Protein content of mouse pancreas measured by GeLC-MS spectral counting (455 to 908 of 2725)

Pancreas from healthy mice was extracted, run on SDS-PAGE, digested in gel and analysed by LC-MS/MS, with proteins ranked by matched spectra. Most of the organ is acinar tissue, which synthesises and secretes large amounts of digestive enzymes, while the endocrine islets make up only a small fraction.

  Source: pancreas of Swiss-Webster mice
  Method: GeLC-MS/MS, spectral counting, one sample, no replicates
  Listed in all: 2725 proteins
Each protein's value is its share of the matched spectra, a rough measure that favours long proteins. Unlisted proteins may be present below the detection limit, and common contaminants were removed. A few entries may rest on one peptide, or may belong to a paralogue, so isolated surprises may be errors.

Rab2a (Ras-related protein Rab-2A): 0.051%; Farsb (Phenylalanine--tRNA ligase beta subunit): 0.051%; 5330417C22Rik (UPF0577 protein KIAA1324): 0.051%; Cct8 (T-complex protein 1 subunit theta): 0.051%; Tufm (Elongation factor Tu, mitochondrial): 0.051%; Srp54a (Signal recognition particle 54 kDa protein): 0.051%; Gm5805 (similar to 40S ribosomal protein S14 isoform 1): 0.051%; Ndufa10 (NADH dehydrogenase [ubiquinone] 1 alpha subcomplex subunit 10, mitochondrial): 0.051%; Tmed11 (Transmembrane emp24 domain-containing protein 11): 0.05%; Cbr1 (Carbonyl reductase [NADPH] 1): 0.05%; Got1 (Aspartate aminotransferase, cytoplasmic): 0.05%; Gale (UDP-glucose 4-epimerase): 0.05%; Rps24 (Small ribosomal subunit protein eS24): 0.05%.
Nucb2 (Nucleobindin-2): 0.05%; Sar1a (Small COPII coat GTPase SAR1A): 0.05%; Pabpc4 (Poly(A) binding protein, cytoplasmic 4): 0.05%; Arhgdia (Rho GDP-dissociation inhibitor 1): 0.05%; Itga6 (Integrin alpha-6): 0.05%; IPI00108454 (29 kDa protein): 0.05%; Rnpep (Aminopeptidase B): 0.05%; Psma2 (Proteasome subunit alpha type-2): 0.05%; Pdcd6ip (Programmed cell death 6-interacting protein): 0.05%; Ide (Insulin-degrading enzyme): 0.05%; Psmd11 (26S proteasome non-ATPase regulatory subunit 11): 0.05%; Tram1 (Translocating chain-associated membrane protein 1): 0.049%; Cct4 (T-complex protein 1 subunit delta): 0.049%.
Surf4 (Surfeit locus protein 4): 0.049%; Ndufv1 (NADH dehydrogenase [ubiquinone] flavoprotein 1, mitochondrial): 0.049%; Actn1 (Alpha-actinin-1): 0.049%; Fkbp2 (Peptidyl-prolyl cis-trans isomerase FKBP2): 0.049%; Eif2s1 (Eukaryotic translation initiation factor 2 subunit 1): 0.049%; Prep (Prolyl endopeptidase): 0.049%; Dock7 (Dedicator of cytokinesis protein 7): 0.049%; Rpl15 (Large ribosomal subunit protein eL15): 0.049%; Shmt2 (Serine hydroxymethyltransferase, mitochondrial): 0.049%; Acadvl (Very long-chain specific acyl-CoA dehydrogenase, mitochondrial): 0.049%; Cyb5b (Cytochrome b5 type B): 0.049%; C1qbp (Complement component 1 Q subcomponent-binding protein, mitochondrial): 0.049%; Qdpr (Dihydropteridine reductase): 0.049%.
Scfd1 (Sec1 family domain-containing protein 1): 0.047%; Rpl19 (Large ribosomal subunit protein eL19): 0.047%; Mthfd1l (Monofunctional C1-tetrahydrofolate synthase, mitochondrial): 0.047%; BC057079 (Uncharacterized protein KIAA1797): 0.047%; IPI00123176 (37 kDa protein): 0.047%; Reep5 (Receptor expression-enhancing protein 5): 0.047%; COX2 (Cytochrome c oxidase subunit 2): 0.047%; Vps13a (Intermembrane lipid transfer protein VPS13A): 0.047%; Alcam (CD166 antigen): 0.047%; Hnrnpab (Heterogeneous nuclear ribonucleoprotein A/B): 0.047%; Rpl30 (Large ribosomal subunit protein eL30): 0.047%; Fkbp4 (Peptidyl-prolyl cis-trans isomerase FKBP4): 0.047%; Pgd (6-phosphogluconate dehydrogenase, decarboxylating): 0.047%.
Suclg2 (Succinate--CoA ligase [GDP-forming] subunit beta, mitochondrial): 0.047%; Arfgap3 (ADP-ribosylation factor GTPase-activating protein 3): 0.047%; Cct7 (T-complex protein 1 subunit eta): 0.047%; Rpl10a (Large ribosomal subunit protein uL1): 0.047%; Ppa1 (Inorganic pyrophosphatase): 0.047%; Spcs2 (Signal peptidase complex subunit 2): 0.046%; Serpinh1 (Serpin H1): 0.046%; Itgb1 (Integrin beta-1): 0.046%; Gmds (GDP-mannose 4,6 dehydratase): 0.046%; Clps (Colipase): 0.046%; Lamc1 (Laminin subunit gamma-1): 0.046%; Txndc5 (Thioredoxin domain-containing protein 5): 0.046%; Hsph1 (Heat shock protein 105 kDa): 0.046%.
Jup (Junction plakoglobin): 0.046%; Aass (Alpha-aminoadipic semialdehyde synthase, mitochondrial): 0.046%; Ptbp1 (Polypyrimidine tract-binding protein 1): 0.046%; Stip1 (Stress-induced-phosphoprotein 1): 0.046%; Khsrp (Far upstream element-binding protein 2): 0.046%; Gm10145 (similar to LOC446231 protein): 0.046%; Ppp2r1a (Serine/threonine-protein phosphatase 2A 65 kDa regulatory subunit A alpha isoform): 0.046%; mCG_130059 (60S ribosomal protein L22): 0.046%; Gm10159 (40S ribosomal protein S13): 0.046%; Eif3h (Eukaryotic translation initiation factor 3 subunit H): 0.046%; Ttr (Transthyretin): 0.046%; Acadsb (Short/branched chain specific acyl-CoA dehydrogenase, mitochondrial): 0.046%; Rps15 (Small ribosomal subunit protein uS19): 0.046%.
Tsta3 (GDP-L-fucose synthetase): 0.046%; Asl (Argininosuccinate lyase): 0.046%; Atp2a1 (Sarcoplasmic/endoplasmic reticulum calcium ATPase 1): 0.046%; Ybx1 (Y-box-binding protein 1): 0.044%; Cs (Citrate synthase, mitochondrial): 0.044%; Eif3d (Eukaryotic translation initiation factor 3 subunit D): 0.044%; Ubr2 (E3 ubiquitin-protein ligase UBR2): 0.044%; Uba6 (Ubiquitin-like modifier-activating enzyme 6): 0.044%; Slc12a2 (Solute carrier family 12 member 2): 0.044%; Hars (Histidyl-tRNA synthetase, cytoplasmic): 0.044%; Gm10191 (60S ribosomal protein L31): 0.044%; Nckap1 (Nck-associated protein 1): 0.044%; Osbp (Oxysterol-binding protein 1): 0.044%.
Ndrg1 (Protein NDRG1): 0.044%; Farsa (Phenylalanine--tRNA ligase alpha subunit): 0.044%; Tm9sf2 (Transmembrane 9 superfamily member 2): 0.044%; Hectd1 (E3 ubiquitin-protein ligase HECTD1): 0.044%; Ywhaq (14-3-3 protein theta): 0.044%; Gm11230 (similar to ribosomal protein): 0.044%; Cdc42 (Cell division control protein 42 homolog): 0.044%; Txn1 (Thioredoxin): 0.044%; Ssb (Lupus La protein homolog): 0.043%; Eftud1 (Elongation factor Tu GTP-binding domain-containing protein 1): 0.043%; Rps14 (Small ribosomal subunit protein uS11): 0.043%; Bckdha (2-oxoisovalerate dehydrogenase subunit alpha, mitochondrial): 0.043%; Srm (Spermidine synthase): 0.043%.
Eif4b (Eukaryotic translation initiation factor 4B): 0.043%; Pi4ka (Phosphatidylinositol 4-kinase alpha): 0.043%; Gpsn2 (Synaptic glycoprotein SC2): 0.043%; Sucla2 (Succinate--CoA ligase [ADP-forming] subunit beta, mitochondrial): 0.043%; Lonp1 (Lon protease homolog, mitochondrial): 0.043%; Etfa (Electron transfer flavoprotein subunit alpha, mitochondrial): 0.043%; Rpl14 (Large ribosomal subunit protein eL14): 0.043%; Cfh (Complement factor H): 0.043%; Hnrnpa2b1 (Heterogeneous nuclear ribonucleoproteins A2/B1): 0.043%; Adh5 (Alcohol dehydrogenase class-3): 0.043%; Mecr (Enoyl-[acyl-carrier-protein] reductase, mitochondrial): 0.043%; Tagln2 (Transgelin-2): 0.043%; Gm8129 (similar to ribosomal protein L38): 0.043%.
Fry (Protein furry homolog): 0.043%; Ube4b (Ubiquitin conjugation factor E4 B): 0.043%; Gm5462 (similar to 40S ribosomal protein S12): 0.043%; Saps3 (Serine/threonine-protein phosphatase 6 regulatory subunit 3): 0.043%; Usp7 (Ubiquitin carboxyl-terminal hydrolase 7): 0.043%; Park7 (Parkinson disease protein 7 homolog): 0.043%; Fdps (Farnesyl pyrophosphate synthase): 0.043%; Psmc2 (26S proteasome regulatory subunit 7): 0.043%; Atp5c1 (ATP synthase subunit gamma, mitochondrial): 0.043%; Gm6180 (similar to Cofilin-1 (Cofilin, non-muscle isoform) isoform 1): 0.043%; Creld2 (Protein disulfide isomerase Creld2): 0.043%; Napa (Alpha-soluble NSF attachment protein): 0.043%; Lta4h (Leukotriene A-4 hydrolase): 0.043%.
Gm11518 (60S ribosomal protein L27): 0.043%; 0610011F06Rik (UPF0585 protein C16orf13 homolog): 0.042%; Grhpr (Glyoxylate reductase/hydroxypyruvate reductase): 0.042%; Ehd2 (EH domain-containing protein 2): 0.042%; Cdc42bpb (Serine/threonine-protein kinase MRCK beta): 0.042%; Cct6a (T-complex protein 1 subunit zeta): 0.042%; Csde1 (Cold shock domain-containing protein E1): 0.042%; Mtap4 (Microtubule-associated protein 4): 0.042%; Rab14 (Ras-related protein Rab-14): 0.042%; Fabp4 (Fatty acid-binding protein, adipocyte): 0.042%; Psmd13 (26S proteasome non-ATPase regulatory subunit 13): 0.042%; Pon3 (Serum paraoxonase/lactonase 3): 0.042%; Bckdhb (2-oxoisovalerate dehydrogenase subunit beta, mitochondrial): 0.042%.
Mapk1 (Mitogen-activated protein kinase 1): 0.042%; Sod1 (Superoxide dismutase [Cu-Zn]): 0.042%; Mon2 (Protein MON2 homolog): 0.042%; Mccc1 (Methylcrotonoyl-CoA carboxylase subunit alpha, mitochondrial): 0.04%; LOC100047658 (Eukaryotic translation initiation factor 5): 0.04%; Usp47 (Ubiquitin carboxyl-terminal hydrolase 47): 0.04%; Rpl26 (Large ribosomal subunit protein uL24): 0.04%; Cox4i1 (Cytochrome c oxidase subunit 4 isoform 1, mitochondrial): 0.04%; Acsf2 (Medium-chain acyl-CoA ligase ACSF2, mitochondrial): 0.04%; Ccbl2 (Kynurenine--oxoglutarate transaminase 3): 0.04%; Gp2 (Pancreatic secretory granule membrane major glycoprotein GP2): 0.04%; Ldha (L-lactate dehydrogenase A chain): 0.04%; Ggh (Gamma-glutamyl hydrolase): 0.04%.
Ap1b1 (AP-1 complex subunit beta-1): 0.04%; Ak2 (Adenylate kinase 2, mitochondrial): 0.04%; Hadhb (Trifunctional enzyme subunit beta, mitochondrial): 0.04%; Lamb1-1 (laminin B1 subunit 1): 0.04%; LOC100047603 (Disks large homolog 1): 0.039%; Calm1 (Calmodulin-1): 0.039%; Psmd6 (26S proteasome non-ATPase regulatory subunit 6): 0.039%; Anxa4 (Annexin A4): 0.039%; Col14a1 (Collagen alpha-1(XIV) chain): 0.039%; Mdh1 (Malate dehydrogenase, cytoplasmic): 0.039%; Atp6v1a (V-type proton ATPase catalytic subunit A): 0.039%; Strap (Serine-threonine kinase receptor-associated protein): 0.039%; Cndp2 (Cytosolic non-specific dipeptidase): 0.039%.
Tbca (Tubulin-specific chaperone A): 0.039%; Sdccag1 (Serologically defined colon cancer antigen 1 homolog): 0.039%; Hip1r (Huntingtin-interacting protein 1-related protein): 0.039%; Serpinb6a (Serpin B6): 0.039%; Erp29 (Endoplasmic reticulum resident protein 29): 0.039%; Zw10 (Centromere/kinetochore protein zw10 homolog): 0.039%; Cope (Coatomer subunit epsilon): 0.039%; Tcp1 (T-complex protein 1 subunit alpha): 0.039%; Ak3 (GTP:AMP phosphotransferase AK3, mitochondrial): 0.039%; Heatr5b (HEAT repeat-containing protein 5B): 0.039%; Metap2 (Methionine aminopeptidase 2): 0.039%; D6Wsu116e (Protein FAM21): 0.039%; Pgam1 (Phosphoglycerate mutase 1): 0.039%.
Eif3g (Eukaryotic translation initiation factor 3 subunit G): 0.039%; Lrrc47 (Leucine-rich repeat-containing protein 47): 0.039%; Phb2 (Prohibitin-2): 0.039%; Myof (Myoferlin): 0.039%; Dpysl2 (Dihydropyrimidinase-related protein 2): 0.039%; Cth (Cystathionine gamma-lyase): 0.039%; Pdha1 (Pyruvate dehydrogenase E1 component subunit alpha, somatic form, mitochondrial): 0.039%; Psma1 (Proteasome subunit alpha type-1): 0.039%; Sec61a1 (Protein transport protein Sec61 subunit alpha isoform 1): 0.039%; Cct3 (T-complex protein 1 subunit gamma): 0.039%; Dnm2 (Dynamin-2): 0.038%; Hibch (3-hydroxyisobutyryl-CoA hydrolase, mitochondrial): 0.038%; Cct5 (T-complex protein 1 subunit epsilon): 0.038%.
Gpi1 (Glucose-6-phosphate isomerase): 0.038%; Gmppa (Mannose-1-phosphate guanylyltransferase regulatory subunit alpha): 0.038%; D10Wsu52e (UPF0027 protein C22orf28 homolog): 0.038%; Rpl22l1 (Ribosomal protein eL22-like 1): 0.038%; Gm4963 (similar to ribosomal protein S25): 0.038%; Psmb1 (Proteasome subunit beta type-1): 0.038%; Itih4 (Inter alpha-trypsin inhibitor, heavy chain 4): 0.038%; Sntb1 (Beta-1-syntrophin): 0.038%; Ube4a (Ubiquitin conjugation factor E4 A): 0.038%; Tmed3 (Transmembrane emp24 domain-containing protein 3): 0.038%; Cyb5r3 (NADH-cytochrome b5 reductase 3): 0.038%; Fkbp15 (FK506-binding protein 15): 0.038%; Psmb4 (Proteasome subunit beta type-4): 0.038%.
Myh10 (Myosin-10): 0.036%; Gm10698 (Transmembrane emp24 domain-containing protein 2): 0.036%; Epcam (Epithelial cell adhesion molecule): 0.036%; Ppic (Peptidyl-prolyl cis-trans isomerase C): 0.036%; Aldh9a1 (4-trimethylaminobutyraldehyde dehydrogenase): 0.036%; Set (Protein SET): 0.036%; Dysf (Dysferlin): 0.036%; Eftud2 (116 kDa U5 small nuclear ribonucleoprotein component): 0.036%; Letm1 (Mitochondrial proton/calcium exchanger protein): 0.036%; Flii (Protein flightless-1 homolog): 0.036%; Ampd2 (AMP deaminase 2): 0.036%; Cdk5rap3 (CDK5 regulatory subunit-associated protein 3): 0.036%; Nsf (Vesicle-fusing ATPase): 0.036%.
Vdac2 (Non-selective voltage-gated ion channel VDAC2): 0.036%; Psmc6 (26S proteasome regulatory subunit 10B): 0.036%; Ddt (D-dopachrome decarboxylase): 0.036%; Eif2b5 (Translation initiation factor eIF2B subunit epsilon): 0.036%; Anxa1 (Annexin A1): 0.036%; Eif3k (Eukaryotic translation initiation factor 3 subunit K): 0.036%; Rab10 (Ras-related protein Rab-10): 0.036%; Hnrnpa1 (Heterogeneous nuclear ribonucleoprotein A1): 0.036%; Prkcsh (Glucosidase 2 subunit beta): 0.036%; Dock5 (Dedicator of cytokinesis protein 5): 0.036%; Gstm1 (Glutathione S-transferase Mu 1): 0.036%; Rhoc (Rho-related GTP-binding protein RhoC): 0.036%; Atp2a3 (Sarcoplasmic/endoplasmic reticulum calcium ATPase 3): 0.035%.
Gm9846 (40S ribosomal protein S27): 0.035%; Bat3 (Large proline-rich protein BAT3): 0.035%; Psmd7 (26S proteasome non-ATPase regulatory subunit 7): 0.035%; Ace (Angiotensin-converting enzyme): 0.035%; Nsun2 (RNA cytosine C(5)-methyltransferase NSUN2): 0.035%; Eif3m (Eukaryotic translation initiation factor 3 subunit M): 0.035%; Smc2 (Structural maintenance of chromosomes protein 2): 0.035%; Atp6v1b2 (V-type proton ATPase subunit B, brain isoform): 0.035%; Ipo9 (Importin-9): 0.035%; Psmb5 (Proteasome subunit beta type-5): 0.035%; Cnpy2 (Protein canopy homolog 2): 0.035%; Tbl2 (Transducin beta-like protein 2): 0.035%; Apoa1 (Apolipoprotein A-I): 0.035%.
Pgls (6-phosphogluconolactonase): 0.035%; Sec23a (Protein transport protein Sec23A): 0.035%; Hadh (Hydroxyacyl-coenzyme A dehydrogenase, mitochondrial): 0.035%; Pds5a (Sister chromatid cohesion protein PDS5 homolog A): 0.035%; Eif2b4 (Translation initiation factor eIF2B subunit delta): 0.035%; Serbp1 (SERPINE1 mRNA-binding protein 1): 0.035%; 2610301G19Rik (Protein KIAA1967 homolog): 0.035%; Xpo1 (Exportin-1): 0.035%; Aifm1 (Apoptosis-inducing factor 1, mitochondrial): 0.035%; Alg2 (Alpha-1,3/1,6-mannosyltransferase ALG2): 0.035%; Gm3531 (Transcription factor BTF3): 0.035%; Oplah (5-oxoprolinase): 0.033%; Sec24b (Sec24 related gene family, member B): 0.033%.
Hnrnpf (Heterogeneous nuclear ribonucleoprotein F): 0.033%; Hnrnpl (Heterogeneous nuclear ribonucleoprotein L): 0.033%; Tardbp (TAR DNA-binding protein 43): 0.033%; Aimp2 (Aminoacyl tRNA synthase complex-interacting multifunctional protein 2): 0.033%; Hdgf (Hepatoma-derived growth factor): 0.033%; Gm3200 (similar to Glyceraldehyde-3-phosphate dehydrogenase): 0.033%; Iah1 (Isoamyl acetate-hydrolyzing esterase 1 homolog): 0.033%; Enpp1 (Ectonucleotide pyrophosphatase/phosphodiesterase family member 1): 0.033%; Dync1i2 (Cytoplasmic dynein 1 intermediate chain 2): 0.033%; Isoc2a (Isochorismatase domain-containing protein 2A): 0.033%; Rock2 (Rho-associated protein kinase 2): 0.033%; Psmd3 (26S proteasome non-ATPase regulatory subunit 3): 0.033%; Pycr2 (Pyrroline-5-carboxylate reductase 2): 0.033%.
Gigyf2 (GRB10-interacting GYF protein 2): 0.033%; Cdc42bpg (Serine/threonine-protein kinase MRCK gamma): 0.033%; Es1 (Liver carboxylesterase N): 0.033%; Spnb3 (Putative uncharacterized protein): 0.033%; Selenbp2 (Selenium-binding protein 2): 0.033%; Scrib (Protein scribble homolog): 0.033%; Xpot (Exportin-T): 0.033%; Brwd2 (Bromodomain and WD repeat-containing protein 2): 0.033%; Psmc5 (26S proteasome regulatory subunit 8): 0.033%; Rab3b (Ras-related protein Rab-3B): 0.033%; Bat2d (BAT2 domain containing 1): 0.033%; Clu (Clusterin): 0.033%; Psmd12 (26S proteasome non-ATPase regulatory subunit 12): 0.033%.
Ndufs2 (NADH dehydrogenase [ubiquinone] iron-sulfur protein 2, mitochondrial): 0.033%; Psma4 (Proteasome subunit alpha type-4): 0.032%; Gm9385 (similar to ribosomal protein L24): 0.032%; Eif2ak3 (Eukaryotic translation initiation factor 2-alpha kinase 3): 0.032%; Gpd1 (Glycerol-3-phosphate dehydrogenase [NAD(+)], cytoplasmic): 0.032%; Ndufa5 (NADH dehydrogenase [ubiquinone] 1 alpha subcomplex subunit 5): 0.032%; Pycr1 (Pyrroline-5-carboxylate reductase 1, mitochondrial): 0.032%; Actr3 (Actin-related protein 3): 0.032%; Fah (Fumarylacetoacetase): 0.032%; Pgrmc1 (Membrane-associated progesterone receptor component 1): 0.032%; Ndufv2 (NADH dehydrogenase [ubiquinone] flavoprotein 2, mitochondrial): 0.032%; Idh3b (Tumor-related protein): 0.032%; Tuba4a (Tubulin alpha-4A chain): 0.032%.
Purb (Transcriptional regulator protein Pur-beta): 0.032%; Psma6 (Proteasome subunit alpha type-6): 0.032%; Fabp5 (Fatty acid-binding protein 5): 0.032%; Eif4a2 (Eukaryotic initiation factor 4A-II): 0.032%; Hibadh (3-hydroxyisobutyrate dehydrogenase, mitochondrial): 0.032%; Psmc3 (26S proteasome regulatory subunit 6A): 0.032%; Cdh1 (Cadherin-1): 0.032%; Ggt1 (Glutathione hydrolase 1 proenzyme): 0.032%; Cyp20a1 (Cytochrome P450 20A1): 0.032%; Rpl10l (Large ribosomal subunit protein uL16-like): 0.032%; Aak1 (AP2-associated protein kinase 1): 0.032%; Bpnt1 (3'(2'),5'-bisphosphate nucleotidase 1): 0.032%; Arhgef10l (Rho guanine nucleotide exchange factor 10-like protein): 0.032%.
Tpd52 (Tumor protein D52): 0.032%; Glg1 (Golgi apparatus protein 1): 0.032%; Dci (3,2-trans-enoyl-CoA isomerase, mitochondrial): 0.032%; Hsd17b12 (Very-long-chain 3-oxoacyl-CoA reductase): 0.031%; Lmf2 (Lipase maturation factor 2): 0.031%; Sacm1l (Phosphatidylinositol-3-phosphatase SAC1): 0.031%; Ndufa9 (NADH dehydrogenase [ubiquinone] 1 alpha subcomplex subunit 9, mitochondrial): 0.031%; Myo1b (Unconventional myosin-Ib): 0.031%; C630004H02Rik (UPF0663 transmembrane protein C17orf28 homolog): 0.031%; Slc25a12 (Electrogenic aspartate/glutamate antiporter SLC25A12, mitochondrial): 0.031%; Vdac1 (Non-selective voltage-gated ion channel VDAC1): 0.031%; 2700060E02Rik (UPF0568 protein C14orf166 homolog): 0.031%; Sept2 (Septin-2): 0.031%.
Cse1l (Exportin-2): 0.031%; Cmpk1 (UMP-CMP kinase): 0.031%; Myl6 (Myosin light polypeptide 6): 0.031%; Pde4dip (Myomegalin): 0.031%; Msn (Moesin): 0.031%; Dhrs1 (Dehydrogenase/reductase SDR family member 1): 0.031%; Tbc1d8b (TBC1 domain family member 8B): 0.031%; Psmc1 (26S proteasome regulatory subunit 4): 0.031%; Actr1a (Alpha-centractin): 0.031%; Xpnpep1 (Xaa-Pro aminopeptidase 1): 0.031%; Lrp1 (Prolow-density lipoprotein receptor-related protein 1): 0.031%; Hnrnph2 (Heterogeneous nuclear ribonucleoprotein H2): 0.031%; Sbf1 (Myotubularin-related protein 5): 0.031%.
Hnrnpr (Putative uncharacterized protein): 0.031%; Vapa (Vesicle-associated membrane protein-associated protein A): 0.031%; Atxn2l (Ataxin-2-like protein): 0.031%; Galk1 (Galactokinase): 0.031%; Gnmt (Glycine N-methyltransferase): 0.031%; Sec11c (Signal peptidase complex catalytic subunit SEC11C): 0.031%; Ap1g1 (AP-1 complex subunit gamma-1): 0.031%; Pdlim1 (PDZ and LIM domain protein 1): 0.031%; Apeh (Acylamino-acid-releasing enzyme): 0.031%; Slc33a1 (Acetyl-coenzyme A transporter 1): 0.031%; Trap1 (Heat shock protein 75 kDa, mitochondrial): 0.031%; Rab3gap1 (Rab3 GTPase-activating protein catalytic subunit): 0.031%; Anp32a (Acidic leucine-rich nuclear phosphoprotein 32 family member A): 0.031%.
Mllt4 (Afadin): 0.029%; Ndufb10 (NADH dehydrogenase [ubiquinone] 1 beta subcomplex subunit 10): 0.029%; Fkbp3 (Peptidyl-prolyl cis-trans isomerase FKBP3): 0.029%; LOC100047810 (Transmembrane emp24 domain-containing protein 6): 0.029%; Thada (tRNA (32-2'-O)-methyltransferase regulator THADA): 0.029%; Ubr5 (E3 ubiquitin-protein ligase UBR5): 0.029%; Dhx15 (ATP-dependent RNA helicase DHX15): 0.029%; Dsg2 (Desmoglein-2): 0.029%; Vps25 (Vacuolar protein-sorting-associated protein 25): 0.029%; Ndufs3 (NADH dehydrogenase [ubiquinone] iron-sulfur protein 3, mitochondrial): 0.029%; Rab18 (Ras-related protein Rab-18): 0.029%; Rock1 (Rho-associated protein kinase 1): 0.029%; Vwa5a (von Willebrand factor A domain-containing protein 5A): 0.029%.
Rrp12 (RRP12-like protein): 0.029%; Cpt2 (Carnitine O-palmitoyltransferase 2, mitochondrial): 0.029%; Lman2 (Vesicular integral-membrane protein VIP36): 0.029%; Ivd (Isovaleryl-CoA dehydrogenase, mitochondrial): 0.029%; Eif2a (Eukaryotic translation initiation factor 2A): 0.029%; Marcks (Myristoylated alanine-rich C-kinase substrate): 0.029%; Clic4 (Chloride intracellular channel protein 4): 0.029%; Gpd1l (Glycerol-3-phosphate dehydrogenase 1-like protein): 0.029%; Bat2 (Large proline-rich protein BAT2): 0.029%; Mosc2 (MOSC domain-containing protein 2, mitochondrial): 0.029%; Nsfl1c (NSFL1 cofactor p47): 0.029%; Ubb (Polyubiquitin-B): 0.029%; Ptpn23 (Tyrosine-protein phosphatase non-receptor type 23): 0.029%.
Ankrd17 (Ankyrin repeat domain-containing protein 17): 0.029%; Xpo5 (Exportin-5): 0.029%; Gm4923 (similar to ribosomal protein L27a-like): 0.029%; Psmb6 (Proteasome subunit beta type-6): 0.029%; Dnajc13 (DnaJ (Hsp40) homolog, subfamily C, member 13): 0.029%; Gcdh (Glutaryl-CoA dehydrogenase, mitochondrial): 0.029%; Abcf3 (ATP-binding cassette sub-family F member 3): 0.029%; Klk1 (Kallikrein-1): 0.029%; Vdac3 (Non-selective voltage-gated ion channel VDAC3): 0.029%; Glo1 (Lactoylglutathione lyase): 0.029%; Lum (Lumican): 0.028%; Fam129b (Niban-like protein 1): 0.028%; Smarcc2 (SWI/SNF complex subunit SMARCC2): 0.028%.
Arhgap1 (Rho GTPase-activating protein 1): 0.028%; Rap1gap (Rap1 GTPase-activating protein 1): 0.028%; EG628438 (CPN10-like protein): 0.028%; St13 (Hsc70-interacting protein): 0.028%; 2310001A20Rik (Adipocyte plasma membrane-associated protein): 0.028%; Drg2 (Developmentally-regulated GTP-binding protein 2): 0.028%; Cyb5 (Cytochrome b5): 0.028%; Slc25a35 (Solute carrier family 25 member 35): 0.028%; Tcerg1 (Transcription elongation regulator 1): 0.028%; Rps21 (Small ribosomal subunit protein eS21): 0.028%; Ufm1 (Ubiquitin-fold modifier 1): 0.028%; Drg1 (Developmentally-regulated GTP-binding protein 1): 0.028%; Prrc1 (Protein PRRC1): 0.028%.
Isyna1 (Inositol-3-phosphate synthase 1): 0.028%; Prdx3 (Thioredoxin-dependent peroxide reductase, mitochondrial): 0.028%; Ndufb7 (NADH dehydrogenase [ubiquinone] 1 beta subcomplex subunit 7): 0.028%; Npepps (Puromycin-sensitive aminopeptidase): 0.028%; Etfdh (Electron transfer flavoprotein-ubiquinone oxidoreductase, mitochondrial): 0.028%; Hprt1 (Hypoxanthine-guanine phosphoribosyltransferase): 0.028%; Slc25a11 (Mitochondrial 2-oxoglutarate/malate carrier protein): 0.028%; Mapre1 (Microtubule-associated protein RP/EB family member 1): 0.028%; Tbcd (Tubulin-specific chaperone D): 0.028%; Bat1a (Spliceosome RNA helicase Bat1): 0.028%; Narg1 (NMDA receptor-regulated protein 1): 0.028%; Rap1a (Ras-related protein Rap-1A): 0.028%; Itpa (Inosine triphosphate pyrophosphatase): 0.028%.
Prss1 (protease, serine, 1): 0.028%; LOC100046684 (ES1 protein homolog, mitochondrial): 0.028%; Rab11b (Ras-related protein Rab-11B): 0.028%; Tnpo1 (Transportin-1): 0.028%; Pitrm1 (Presequence protease, mitochondrial): 0.028%; Ass1 (Argininosuccinate synthase): 0.028%; Ddx5 (Probable ATP-dependent RNA helicase DDX5): 0.026%; Lcp1 (Plastin-2): 0.026%; Atp1b3 (Sodium/potassium-transporting ATPase subunit beta-3): 0.026%; LOC100043646 (hypothetical protein): 0.026%; Gstp1 (Glutathione S-transferase P 1): 0.026%; Akr1a4 (Alcohol dehydrogenase): 0.026%; Nap1l1 (Nucleosome assembly protein 1-like 1): 0.026%.
Uqcrfs1 (Cytochrome b-c1 complex subunit Rieske, mitochondrial): 0.026%; Acy1 (Aminoacylase-1): 0.026%; Gnai1 (Guanine nucleotide-binding protein G(i) subunit alpha-1): 0.026%; Mcfd2 (Multiple coagulation factor deficiency protein 2 homolog): 0.026%; Ttll12 (Tubulin--tyrosine ligase-like protein 12): 0.026%; Gm9026 (hypothetical protein): 0.026%; Gorasp2 (Golgi reassembly-stacking protein 2): 0.026%; Tbc1d15 (TBC1 domain family member 15): 0.026%; Oat (Ornithine aminotransferase, mitochondrial): 0.026%; Trim25 (E3 ubiquitin/ISG15 ligase TRIM25): 0.026%; Coasy (Bifunctional coenzyme A synthase): 0.026%; Mcm2 (DNA replication licensing factor MCM2): 0.026%; Plaa (Phospholipase A-2-activating protein): 0.026%.
Ube2n (Ubiquitin-conjugating enzyme E2 N): 0.026%; Dhx30 (ATP-dependent RNA helicase DHX30): 0.026%; Cul1 (Cullin-1): 0.026%; Echs1 (Enoyl-CoA hydratase, mitochondrial): 0.026%; Sf3b1 (Splicing factor 3B subunit 1): 0.026%; Ahsa1 (Activator of 90 kDa heat shock protein ATPase homolog 1): 0.026%; Dnaja2 (DnaJ homolog subfamily A member 2): 0.026%; Sar1b (Small COPII coat GTPase SAR1B): 0.026%; Reg3b (Regenerating islet-derived protein 3-beta): 0.026%; Ptrh2 (Peptidyl-tRNA hydrolase 2, mitochondrial): 0.026%; Capza2 (F-actin-capping protein subunit alpha-2): 0.026%; Eif3i (Eukaryotic translation initiation factor 3 subunit I): 0.026%.